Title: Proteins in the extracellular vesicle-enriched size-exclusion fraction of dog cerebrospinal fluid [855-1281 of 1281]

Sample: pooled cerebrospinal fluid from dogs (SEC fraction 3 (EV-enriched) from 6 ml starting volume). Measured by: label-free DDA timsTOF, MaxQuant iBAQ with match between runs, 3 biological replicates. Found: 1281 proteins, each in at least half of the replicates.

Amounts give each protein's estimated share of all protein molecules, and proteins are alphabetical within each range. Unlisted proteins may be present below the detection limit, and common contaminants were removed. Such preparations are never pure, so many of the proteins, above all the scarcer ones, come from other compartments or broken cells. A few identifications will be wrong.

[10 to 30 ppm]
A0A5F4CHU8 (Ig-like domain-containing protein); A0A5F4DGD5 (Ig-like domain-containing protein); A0A5F4DJC7 (Ig-like domain-containing protein); ACTN1 (Actinin alpha 1) [A0A5F4CN38]; ACTR1A (Alpha-centractin) [P61162]; ACTR2 (Actin related protein 2) [E2QXY7]; ADGRL3 (Adhesion G protein-coupled receptor L3) [A0A5F4DE69]; ADH4 (PKS_ER domain-containing protein) [J9P795]; AHCY (Adenosylhomocysteinase) [E2QXS7]; AHNAK (AHNAK nucleoprotein) [A0A5F4CNX1]; AHSA1 (Activator of HSP90 ATPase activity 1) [E2RSU7]; AKR7L (Aldo_ket_red domain-containing protein) [F1PPZ7].
AP1B1 (Adaptor related protein complex 1 subunit beta 1) [A0A5F4CWA7]; AP2B1 (AP complex subunit beta) [A0A5F4CXG2]; ARHGAP1 (Rho GTPase activating protein 1) [A4GT58]; ASAH1 (N-acylsphingosine amidohydrolase 1) [A0A5F4DFM7]; ASXL1 (ASXL transcriptional regulator 1) [A0A5F4CFY0]; ATP5F1B (ATP synthase F(1) complex catalytic subunit beta, mitochondrial) [P99504]; ATP6V1A (H(+)-transporting two-sector ATPase) [E2QYG6]; BBS1 (BBS1 domain-containing protein) [E2RIJ8]; BCHE (Carboxylic ester hydrolase) [F1PEN8]; BPI (Bactericidal permeability-increasing protein) [F1Q3J3]; BST1 (ADP-ribosyl cyclase/cyclic ADP-ribose hydrolase) [E2RJT2]; C17H1orf68 (Chromosome 17 C1orf68 homolog) [J9P4G7].
CALR (Calreticulin) [F6UYJ9]; CAMK2D (Calcium/calmodulin-dependent protein kinase) [A0A5F4CXE1]; CAPN2 (Calcium-activated neutral proteinase 2) [F1PMS4]; CAPZA1 (F-actin-capping protein subunit alpha) [F1P7P3]; CBLN1 (Cerebellin 1 precursor) [F1PF59]; CCT6B (Uncharacterized protein) [A0A5F4CGX2]; CCT7 (60 kDa chaperonin) [A0A5F4BVM9]; CCT8 (CCT-theta) [E2RQ81]; CD151 (Tetraspanin) [E2RPA8]; CD38 (2-phospho-ADP-ribosyl cyclase) [Q9N262]; CDH11 (Cadherin 11) [F1P6U6]; CLSTN3 (Calsyntenin 3) [J9NX62].
CMPK1 (UMP-CMP kinase) [A0A5F4BZ49]; CNDP2 (Carnosine dipeptidase 2) [E2R134]; COL14A1 (Collagen type XIV alpha 1 chain) [E2RT85]; COL5A2 (Collagen type V alpha 2 chain) [A0A5F4CQT3]; CPAMD8 (C3 and PZP like alpha-2-macroglobulin domain containing 8) [A0A5F4CGE7]; CPN1 (Carboxypeptidase N subunit 1) [E2RNG3]; CRYAB (Alpha(B)-crystallin) [E2RNB6]; CSF1R (Receptor protein-tyrosine kinase) [A0A5F4CGY4]; CSRP1 (Cysteine and glycine rich protein 1) [A0A5F4CB53]; CTSB (Cathepsin B) [E2R6Q7]; CTSF (Cathepsin F) [A0A5F4C936]; CTSH (Cathepsin H) [F6X9C1].
CYRIB (CYFIP related Rac1 interactor B) [E2RCY1]; DBNL (Drebrin like) [H9GW54]; DDX39B (Spliceosome RNA helicase DDX39B) [Q5WR10]; DMKN (Dermokine) [E2RKI1]; DNASE2 (Deoxyribonuclease II) [J9JHU4]; DNER (Delta/notch like EGF repeat containing) [F1PUS4]; DNPEP (Aspartyl aminopeptidase) [A0A5F4D8D4]; DST (Dystonin) [A0A5F4D127]; DTNA (Dystrobrevin) [A0A5F4C4Z8]; DYNC2H1 (Cytoplasmic dynein 2 heavy chain 1) [J9NTL9]; DYSF (Dysferlin) [J9NV58]; EEF1G (Elongation factor 1-gamma) [E2R574].
EIF4A2 (RNA helicase) [A0A5F4C5W8]; EPHA2 (Receptor protein-tyrosine kinase) [A0A286R219]; EPHB6 (EPH receptor B6) [F1PD85]; FABP3 (Fatty acid binding protein 3) [E2R507]; FABP9 (FABP domain-containing protein) [J9PBK0]; FAT2 (FAT atypical cadherin 2) [J9P405]; FBXO2 (F-box protein 2) [E2RGF8]; FGFR1 (Fibroblast growth factor receptor) [A0A5F4CQJ1]; FLNA (Filamin A) [F1PWW0]; FSTL4 (Follistatin like 4) [F1PVI8]; FUCA1 (Tissue alpha-L-fucosidase) [P48300]; GAA (Glucosidase alpha, acid) [A0A5F4DE57].
GET3 [E2RSX0]; GMFB (Glia maturation factor) [J9NV86]; GNAZ (G protein subunit alpha z) [E2R3J3]; GNPDA1 (Glucosamine-6-phosphate isomerase) [E2QX53]; GSDMA (Gasdermin A) [F1PZL0]; HARS1 (Histidine--tRNA ligase, cytoplasmic) [A0A5F4CD28]; HAVCR1 (Uncharacterized protein) [J9NVI1]; HMCN1 (Hemicentin 1) [F1PXF9]; IGLON5 (IgLON family member 5) [F1Q1Y5]; IL1RAP (Interleukin 1 receptor accessory protein) [J9P9X0]; ITGA1 (Integrin subunit alpha 1) [A0A5F4BXG4]; ITGAL (Integrin subunit alpha L) [F1P8D8].
ITGB1 (Integrin beta) [A0A5F4CIL4]; ITGBL1 (Integrin subunit beta like 1) [A0A5F4CC34]; ITM2B (Integral membrane protein 2) [F1PQ10]; J9P0D4 (Ig-like domain-containing protein); KIF19 (Kinesin-like protein) [J9NX08]; KIF3A (Kinesin-like protein) [A0A5F4CMR7]; KPNB1 (Karyopherin subunit beta 1) [F6X637]; L7N0E8 (Ig-like domain-containing protein); LAMP1 (Lysosomal associated membrane protein 1) [F1Q260]; LGALS3 (Galectin-3) [P38486]; LOC100688842 (Lipocln_cytosolic_FA-bd_dom domain-containing protein) [J9P950]; LOC475937 (Transaldolase) [H9GW87].
LOC479922 (Alpha-amylase) [J9PAL7]; LOC489647 (Uncharacterized protein) [F1PAB0]; LOC489707 (Sulfotransferase) [E2RSN9]; LOX (Lysyl oxidase homolog) [A0A411DZC1]; LRRC4B (Leucine rich repeat containing 4B) [F1PZW2]; MAN1A1 (alpha-1,2-Mannosidase) [J9P4A6]; MASP1 (Mannan binding lectin serine peptidase 1) [A0A5F4CXN0]; MB (Myoglobin) [P63113]; MCAM (Uncharacterized protein) [A0A5F4CXJ4]; MEGF10 (Multiple EGF like domains 10) [A0A5F4D1F0]; MGAT5 (Alpha-1,6-mannosyl-glycoprotein 6-beta-N-acetylglucosaminyltransferase) [E2RPV6]; MMP19 (Matrix metallopeptidase 19) [E2QW82].
MTHFD1 (C-1-tetrahydrofolate synthase, cytoplasmic) [A0A5F4C8Y8]; NDNF (Protein NDNF) [E2RTM5]; NDRG1 (N-myc downstream-regulated gene 1 protein) [L7V3M2]; NFASC (Neurofascin) [A0A5F4C3I1]; NLGN4X (COesterase domain-containing protein) [F1Q335]; NPTX2 (Neuronal pentraxin 2) [F1PJV6]; NRN1 (Neuritin 1) [E2RK66]; NT5C2 (5-nucleotidase, cytosolic II) [E2RF16]; OBP2B (Major allergen Can f 1) [O18873]; OXSR1 (Non-specific serine/threonine protein kinase) [E2RAI8]; PACSIN2 (Protein kinase C and casein kinase substrate in neurons 2) [F1PUE2]; PAICS (AIR carboxylase) [A0A5F4D8T6].
PALS1 (Protein PALS1) [E2QY99]; PCDH1 (Protocadherin 1) [A0A5F4D6J0]; PCDHGB5 (Protocadherin gamma subfamily B, 5) [A0A5F4CGF3]; PKD1 (Polycystin 1) [Q7YQK5]; PLAUR (Plasminogen activator, urokinase receptor) [E2RGN0]; PLOD2 (Procollagen-lysine,2-oxoglutarate 5-dioxygenase 2) [A0A5F4DAB5]; PLXDC1 (Plexin domain containing 1) [A0A5F4DBE8]; PODN (Podocan) [F1Q140]; PPP2CB (Serine/threonine-protein phosphatase) [Q8WN16]; PPP2R1A (Protein phosphatase 2 scaffold subunit Aalpha) [F1PX75]; PRDX3 (Thioredoxin domain-containing protein) [A0A5F4CJI2]; PRKAR2A (Protein kinase cAMP-dependent type II regulatory subunit alpha) [E2RRD1].
PRKCA (Protein kinase C) [F1Q1D5]; PRKCSH (Glucosidase 2 subunit beta) [E2RKK6]; PRMT5 (Protein arginine N-methyltransferase 5) [A0A5F4C6P0]; PROCR (Endothelial protein C receptor) [V5KXV2]; PRRT3 (Proline rich transmembrane protein 3) [E2RMN9]; PSMB4 (Proteasome subunit beta) [E2RBR6]; PTGFRN (Prostaglandin F2 receptor inhibitor) [A0A5F4CVB7]; PTK7 (Uncharacterized protein) [F1PHH3]; PTPRA (Receptor-type tyrosine-protein phosphatase alpha) [A0A5F4CJ28]; PTPRD (Protein-tyrosine-phosphatase) [A0A5F4CPA8]; PTPRG (Protein-tyrosine-phosphatase) [A0A5F4DHF7]; PTPRN (Protein tyrosine phosphatase receptor type N) [A0A5F4CE66].
PTPRS (Protein-tyrosine-phosphatase) [A0A5F4C279]; QPCT (Glutaminyl-peptide cyclotransferase) [O62711]; RAB22A (Ras-related protein Rab-22A) [P51154]; RAB5C (Ras-related protein Rab-5C) [P51147]; RECK (Reversion inducing cysteine rich protein with kazal motifs) [Q7YS79]; RUVBL1 (RuvB-like helicase) [E2RQC9]; RUVBL2 (RuvB-like helicase) [F1PAP9]; S100A16 (Protein S100) [E2RP76]; SARS1 (Seryl-tRNA synthetase) [E2R4D5]; SDF4 (45 kDa calcium-binding protein) [F1P9P7]; SDK1 (Sidekick cell adhesion molecule 1) [A0A5F4CW86]; SDR9C7 (Short chain dehydrogenase/reductase family 9C member 7) [E2R5L2].
SELENBP1 (Selenium binding protein 1) [F1PNH6]; SEPTIN7 (Septin) [A0A5F4CTU1]; SERPINB1 (Serpin family B member 1) [E2RKJ6]; SEZ6 (Seizure related 6 homolog) [F1PM44]; SLC1A3 (Amino acid transporter) [Q9N280]; SLC22A6 (Solute carrier family 22 member 6) [E2R852]; SLC2A1 (Glucose transporter type 1, erythrocyte/brain) [F6X8D7]; SLC2A5 (Fructose transporter) [A0A5F4CTM8]; SLC44A1 (Solute carrier family 44 member 1) [A0A5F4D1L1]; SLC6A1 (Transporter) [E2RKV9]; SNAP91 (Assembly protein 180-3 splice variant 2) [Q6VBU5]; SNX2 (Sorting nexin-2) [F1PMB5].
SPOCK2 (SPARC (osteonectin), cwcv and kazal like domains proteoglycan 2) [F1PH50]; SPR (Sepiapterin reductase) [F1PTP2]; ST3GAL6 (ST3 beta-galactoside alpha-2,3-sialyltransferase 6) [A0A5F4BV69]; STRA6 (Receptor for retinol uptake STRA6) [J9NWI0]; STXBP2 (Syntaxin-binding protein 2) [Q28288]; STXBP3 (Syntaxin binding protein 3) [A0A5F4C1H0]; SULF2 (Sulfatase 2) [Q32KH1]; THBD (Thrombomodulin) [Q5W7P8]; THBS2 (Thrombospondin 2) [D5IGD0]; TLN1 (Talin 1) [F1PSC2]; TMEM30A (Cell cycle control protein) [F1PKF1]; TNFSF12 (TNF_2 domain-containing protein) [D7F604].
TTC21B (Tetratricopeptide repeat domain 21B) [A0A5F4C0C0]; VASN (Vasorin) [E2RRN8]; VPS28 (Vacuolar protein sorting-associated protein 28 homolog) [E2RP16]; VSTM2A (V-set and transmembrane domain containing 2A) [E2R1W6]; WDR35 (WD repeat-containing protein 35) [F6V702]; WDR54 (WD repeat domain 54) [E2R2J3]; WNT4 (Protein Wnt) [F1P7Z1]; WNT5A (Protein Wnt) [J9P5H0]; YES1 (Tyrosine-protein kinase Yes) [Q28923].

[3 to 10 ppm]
A0A5F4BYJ5 (Uncharacterized protein); ACHE (Carboxylic ester hydrolase) [E2RP98]; ADAM10 (Disintegrin and metalloproteinase domain-containing protein 10) [M1VKS2]; ADAMTS4 (ADAM metallopeptidase with thrombospondin type 1 motif 4) [E2RFF5]; ADGRB2 (Adhesion G protein-coupled receptor B2) [A0A5F4D118]; ADGRV1 (Adhesion G protein-coupled receptor V1) [F1PVA2]; ADIN (Adiponectin N) [A0A3B0ITV2]; ADIRF (Uncharacterized protein) [A0A5F4D3R1]; ALPK1 (Alpha kinase 1) [A0A5F4DLT9]; AMH (Muellerian-inhibiting factor) [A0A2H4UKA0].
AOC3 (Amine oxidase) [A0A5F4C6Q3]; AP2A1 (AP-2 complex subunit alpha) [J9NWS6]; ARPC1A (Actin-related protein 2/3 complex subunit) [F1PT97]; ATP11C (Phospholipid-transporting ATPase) [A0A5F4CZA8]; B3GNT2 (Hexosyltransferase) [F1Q328]; C1QL1 (Complement C1q like 1) [E2RSC9]; CADM1 (Cell adhesion molecule 1) [A0A5F4DDE4]; CBLN4 (Cerebellin 4 precursor) [A0A5F4D1J8]; CD163 (Scavenger receptor cysteine-rich type 1 protein M130) [Q2VLG6]; CD93 (CD93 molecule) [F1PCS8].
CDH1 (Cadherin-1) [F1PAA9]; CDH4 (Cadherin 4) [F1PV52]; CDH5 (Cadherin-5) [J9P669]; CHRDL1 (Chordin like 1) [A0A5F4CZ06]; CHST12 (Carbohydrate sulfotransferase) [Q2VD95]; CHST3 (Sulfotransferase) [E2RLE9]; CKM (Creatine kinase M-type) [P05123]; CLSTN2 (Calsyntenin 2) [J9P192]; CLTC (Clathrin heavy chain) [A0A5F4D6L0]; CNTN6 (Contactin 6) [J9P263].
COCH (Cochlin) [A0A5F4D4E5]; COL16A1 (Collagen type XVI alpha 1 chain) [J9NV16]; COLEC12 (Collectin-12) [F1PU26]; COPB2 (Coatomer subunit beta) [E2R667]; CPXM2 (Carboxypeptidase X, M14 family member 2) [A0A5F4BSI2]; CTNNA1 (Catenin alpha 1) [E2R9S7]; CTNNB1 (Catenin beta-1) [B6V8E6]; CTSA (Carboxypeptidase) [A0A5F4CXX5]; CYFIP1 (Cytoplasmic FMR1-interacting protein) [F1PDQ4]; DDX3X (DEAD-box helicase 3 X-linked) [S5THQ6].
DGCR2 (C-type lectin domain-containing protein) [J9P8I7]; DLST (Dihydrolipoyllysine-residue succinyltransferase component of 2-oxoglutarate dehydrogenase complex, mitochondrial) [A0A5F4CMG0]; DMBT1 (Deleted in malignant brain tumors 1 protein) [F1PSK2]; DMD (Dystrophin) [O97592]; DNAJA1 (DnaJ heat shock protein family (Hsp40) member A1) [E2RM09]; DNAJC3 (Uncharacterized protein) [A0A5F4CI97]; DYNC1H1 (Dynein cytoplasmic 1 heavy chain 1) [F1PGY9]; EEA1 (Early endosome antigen 1) [A0A5F4BZR7]; EFCAB14 (EF-hand calcium binding domain 14) [E2RSF5]; EFNB1 (Ephrin B1) [E2QSB5].
ENO3 (2-phospho-D-glycerate hydro-lyase) [A0A5F4DHS9]; EPB41L2 (Erythrocyte membrane protein band 4.1 like 2) [F1PTI7]; EPB41L3 (Erythrocyte membrane protein band 4.1 like 3) [E2RHR2]; EPRS1 (Glutamyl-tRNA synthetase) [A0A5F4C0H8]; EXT1 (Exostosin-1) [E2QRR1]; EXT2 (Exostosin glycosyltransferase 2) [A0A5F4DA73]; F13B (Coagulation factor XIII B chain) [F1Q041]; F1PUV8 (Uncharacterized protein); FAT4 (FAT atypical cadherin 4) [A0A5F4C933]; FERMT2 (Fermitin family member 2) [F1PFB4].
FKBP4 (Peptidylprolyl isomerase) [E2QWF5]; FLNB (Filamin B) [E2R0F2]; FLRT2 (Fibronectin leucine rich transmembrane protein 2) [E2RB35]; FLT4 (Vascular endothelial growth factor receptor 3) [A0A5F4CFF9]; FNDC1 (Fibronectin type III domain containing 1) [J9P2Z5]; FSCN1 (Fascin actin-bundling protein 1) [F1PYU3]; GALNT1 (Polypeptide N-acetylgalactosaminyltransferase) [E2RM54]; GALNT15 (Polypeptide N-acetylgalactosaminyltransferase) [E2R019]; GALNT2 (Polypeptide N-acetylgalactosaminyltransferase) [F1P835]; GAP43 (Axonal membrane protein GAP-43) [E2R1X9].
GFRA2 (GDNF family receptor alpha-2) [E2RG16]; GPR37 (G protein-coupled receptor 37) [E2RDD2]; GRIA4 (Glutamate receptor) [F1PG03]; HEXB (Beta-N-acetylhexosaminidase) [K0J5K2]; HGFAC (Hepatocyte growth factor activator serine proteases) [Q6QNF4]; HMCN2 (Uncharacterized protein) [F1PEU6]; HSPH1 (Heat shock protein family H (Hsp110) member 1) [F1PSZ2]; HYOU1 (Hypoxia up-regulated 1) [E2RB31]; ICAM3 (Uncharacterized protein) [A0A5F4DHS3]; IDE (Insulin degrading enzyme) [U5XYR4].
IDUA (Alpha-L-iduronidase) [Q01634]; IGSF1 (Immunoglobulin superfamily member 1) [A0A5F4CDZ5]; IL6ST (Interleukin 6 signal transducer) [F1PTB2]; INSR (Tyrosine-protein kinase receptor) [A0A5F4D5H9]; ISLR2 (Immunoglobulin superfamily containing leucine rich repeat 2) [F1PBA4]; ITGAV (Integrin subunit alpha V) [A0A5F4BQT8]; J9P9F2 (CaMKII_AD domain-containing protein); KIAA0319L (KIAA0319 like) [F6XGU5]; LGI2 (Leucine rich repeat LGI family member 2) [F1PAU6]; LINGO1 (Leucine rich repeat and Ig domain containing 1) [A0A5F4CX85].
LMNA (Lamin A/C) [A0A5F4CCE9]; LOC485469 (Uncharacterized protein) [E2RM28]; LPL (Lipoprotein lipase) [F1PA62]; LRRN1 (Leucine rich repeat neuronal 1) [E2R9K3]; LTA4H (Leukotriene A(4) hydrolase) [F6Y290]; LYVE1 (Lymphatic vessel endothelial hyaluronan receptor 1) [E2R6A0]; MAK (Male germ cell associated kinase) [E2RP10]; MAN2A1 (Alpha-mannosidase) [J9NRT0]; MIA3 (MIA SH3 domain ER export factor 3) [F1PZC1]; MLEC (Malectin) [E2RD92].
MME (Atriopeptidase) [F5C3N2]; MXRA8 (Matrix remodeling-associated protein 8) [E2QZ11]; MYH10 (Myosin heavy chain 10) [A0A5F4CVC1]; MYH11 (Myosin heavy chain 11) [A0A5F4C8D6]; MYO6 (Unconventional myosin-6) [A0A5F4CB64]; MYOF (Myoferlin) [F1PZD5]; NAGA (Alpha-galactosidase) [A0A5F4D8D0]; NAXE (NAD(P)H-hydrate epimerase) [E2QRY6]; NEO1 (Neogenin 1) [A0A5F4CKC0]; NIT2 (Nitrilase family member 2) [F1PTD1].
NOTCH2 (Uncharacterized protein) [F1PS94]; NTRK2 (Neurotrophic receptor tyrosine kinase 2) [A0A5F4CQT2]; NUCB2 (Nucleobindin 2) [A0A5F4CM91]; OTOR (Otoraplin) [A0A5F4DBV2]; PCYOX1 (Prenylcysteine oxidase 1) [E2R1N7]; PDGFB (Platelet-derived growth factor subunit B) [Q6Q7I7]; PDIA3 (Protein disulfide-isomerase) [E2RD86]; PGLYRP2 (Peptidoglycan recognition protein 2) [J9P654]; PIGR (Polymeric immunoglobulin receptor) [Q8MJZ1]; PKIB (cAMP-dependent protein kinase inhibitor beta) [E2RRV8].
PLBD1 (Phospholipase B-like) [F1P9N2]; POF1B (POF1B actin binding protein) [A0A5F4CFR3]; PRCP (Prolylcarboxypeptidase) [A0A5F4CIC9]; PTPRK (Protein-tyrosine-phosphatase) [A0A5F4C0W5]; PTPRN2 (Protein tyrosine phosphatase receptor type N2) [J9P848]; PTPRR (Protein-tyrosine-phosphatase) [F1PGJ2]; PYGB (Alpha-1,4 glucan phosphorylase) [A0A5F4BXP7]; Q2EG92 (Lubricin); RACK1 (Receptor for activated C kinase 1) [F1PLR0]; RFNG (RFNG O-fucosylpeptide 3-beta-N-acetylglucosaminyltransferase) [E2QY44].
RPL30 (60S ribosomal protein L30) [J9NU88]; RPS3 (Small ribosomal subunit protein uS3) [E2RH47]; RPS8 (40S ribosomal protein S8) [E2RFR0]; SCPEP1 (Carboxypeptidase) [F1PSP6]; SDC4 (Syndecan 4) [J9NZ79]; SEMA3B (Semaphorin 3B) [J9P5R7]; SEMA3G (Semaphorin 3G) [E2RK68]; SEMA6A (Semaphorin 6A) [A0A5F4D255]; SEMA6D (Semaphorin 6D) [A0A5F4CCG8]; SERPINE2 (Serpin family E member 2) [F6Y2H4].
SFN (Stratifin) [F1PQ93]; SGCE (Epsilon-sarcoglycan) [A0A5F4CVA2]; SLC30A1 (SLC30A1) [C1IPW3]; SLC38A10 (Solute carrier family 38 member 10) [F6X4P9]; SLC4A5 (Anion exchange protein) [A0A5F4CL29]; SLITRK1 (SLIT and NTRK like family member 1) [J9NXX8]; SORT1 (Sortilin 1) [F1P6N4]; SPINT2 (Serine peptidase inhibitor, Kunitz type 2) [F1P984]; ST8SIA4 (ST8 alpha-N-acetyl-neuraminide alpha-2,8-sialyltransferase 4) [A0A5F4CE36]; STXBP1 (Syntaxin binding protein 1) [J9NTI1].
sulfo1 (Sulfotransferase) [E9ABV3]; TGFB2 (Transforming growth factor beta) [F1PKH0]; TGOLN2 (Uncharacterized protein) [J9NYN4]; TMED9 (GOLD domain-containing protein) [F6XD36]; TMEM132C (Transmembrane protein 132C) [F1PU22]; TMEM132E (Transmembrane protein 132E) [J9P327]; TMEM67 (Transmembrane protein 67) [A0A5F4D6X2]; TNFAIP6 (TNF alpha induced protein 6) [E2R939]; TNXB (Tenascin XB) [J9PBD8]; TREM2 (Triggering receptor expressed on myeloid cells 2) [A0A5F4D9U8].
TRH (Pro-thyrotropin-releasing hormone) [E2RHA2]; TXNDC5 (Thioredoxin domain containing 5) [F1PHP1]; UGP2 (UTP--glucose-1-phosphate uridylyltransferase) [F1Q1Q8]; WDR19 (WD repeat domain 19) [J9NZ33]; WNT6 (Protein Wnt) [J9NZJ2].

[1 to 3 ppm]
ADGRG6 (Adhesion G protein-coupled receptor G6) [F1PBM0]; ALDH3A2 (Aldehyde dehydrogenase 3 family member A2) [A0A5F4DDE2]; ALOXE3 (Arachidonate lipoxygenase 3) [E2RS18]; ANXA8L1 (Annexin) [A0A5F4CVS6]; ART3 (NAD(P)(+)--arginine ADP-ribosyltransferase) [A0A5F4D9T7]; ATP6V1H (V-type proton ATPase subunit H) [E2RHZ8]; ATRN (Attractin) [H2BF45]; B3GNT9 (Hexosyltransferase) [F1PNE6]; CELSR2 (Cadherin EGF LAG seven-pass G-type receptor 2) [A0A5F4CSB7]; CEMIP (Hyaluronoglucosaminidase) [E2RQ48]; CHPF (Hexosyltransferase) [F6XST9]; CHRD (Chordin) [A0A5F4CVL3]; CNTN3 (Contactin 3) [E2R0T5]; DCTN1 (Dynactin subunit 1) [J9NWI6]; DSG2 (Desmoglein 2) [F1PGX1]; ESM1 (Endothelial cell specific molecule 1) [A0A5F4CAI0]; FAT1 (FAT atypical cadherin 1) [A0A5F4BVF0]; FSTL3 (Follistatin like 3) [F1Q1E3]; GALNT10 (Polypeptide N-acetylgalactosaminyltransferase) [F1PHS3]; GARS1 (Diadenosine tetraphosphate synthetase) [F1Q332]; GASK1A (Golgi associated kinase 1A) [F1PRI1]; GFAP (Glial fibrillary acidic protein) [A0A0S1U0J7]; GLDN (Gliomedin) [E2REW9]; GP1BA (Platelet glycoprotein Ib alpha chain) [Q28256]; H6PD (Hexose-6-phosphate dehydrogenase/glucose 1-dehydrogenase) [A0A5F4C5N1]; HAPLN4 (Hyaluronan and proteoglycan link protein 4) [F1P6Q9]; HEG1 (Heart development protein with EGF like domains 1) [F1PUB3]; HSPD1 (60 kDa chaperonin) [E2QUU5]; IGF2R (Insulin like growth factor 2 receptor) [B1H0W0]; ITGA7 (Integrin subunit alpha 7) [E2R064].
KIAA1549 [A0A5F4BVH6]; LAMA3 (Laminin subunit alpha 3) [A0A5F4DCI2]; LAMC3 (Laminin subunit gamma 3) [J9P4V3]; LGMN (Asparaginyl endopeptidase) [A0A5F4DJ13]; LTBP2 (Latent transforming growth factor beta binding protein 2) [A0A5F4CTH7]; MAG (Myelin associated glycoprotein) [A0A5F4C8K8]; MMRN2 (Multimerin 2) [F1Q2N9]; MST1 (Macrophage stimulating 1) [E2QX19]; NECTIN1 (Nectin cell adhesion molecule 1) [Q8I013]; NEK9 (NIMA related kinase 9) [A0A5F4CK78]; NRP2 (Neuropilin) [E2RJ14]; PATJ (InaD-like protein) [E2QYC9]; PCDHGC3 (Uncharacterized protein) [A0A5F4CIW9]; PLEC (Plectin) [A0A5F4CWE4]; PLXNB1 (Plexin B1) [E2RM56]; PROM1 (Prominin 1) [A0A059WHJ1]; PTPRM (Protein-tyrosine-phosphatase) [A0A5F4CJD3]; PXDN (Peroxidase) [F1Q057]; RNASET2 (Uncharacterized protein) [F1PSV4]; ROBO1 (Roundabout guidance receptor 1) [F1Q2N4]; RPN2 (Dolichyl-diphosphooligosaccharide--protein glycosyltransferase subunit 2) [F1PCT7]; SCUBE1 (Signal peptide, CUB domain and EGF like domain containing 1) [F1PQD9]; SEMA4B (Semaphorin 4B) [F1P9X5]; SLITRK4 (SLIT and NTRK like family member 4) [F1Q4K7]; SORL1 (Low-density lipoprotein receptor relative with 11 ligand-binding repeats) [A0A5F4CQI3]; STC2 (Stanniocalcin 2) [J9P095]; TTC7B (Tetratricopeptide repeat domain 7B) [A0A5F4CD74]; TUBB2A (Tubulin beta chain) [F1PQ68]; TYRO3 (Receptor protein-tyrosine kinase) [F1PG91].

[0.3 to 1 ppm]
ADAMTSL2 (ADAMTS like 2) [E5D8I2]; CPD (Carboxypeptidase D) [E2R830]; DCHS1 (Dachsous cadherin-related 1) [F6Y4F1]; FGFR3 (Fibroblast growth factor receptor) [A0A5F4DL06]; FGFR4 (Fibroblast growth factor receptor) [A0A5F4C078]; LGI1 (LRRCT domain-containing protein) [A0A5F4DED8]; LRP8 (LDL receptor related protein 8) [F1Q170]; NLGN3 (Neuroligin 3) [A0A5F4BU64]; PTPRF (Protein-tyrosine-phosphatase) [A0A5F4CYE2]; QSOX2 (Sulfhydryl oxidase) [A0A5F4CQ41]; ROBO4 (Roundabout guidance receptor 4) [F6XSA9]; SEMA4D (Semaphorin 4D) [A0A5F4D5P0].

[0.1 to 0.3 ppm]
MXRA5 (Matrix remodeling associated 5) [A0A5F4CIX8]; SLIT2 (Slit guidance ligand 2) [J9NZ68].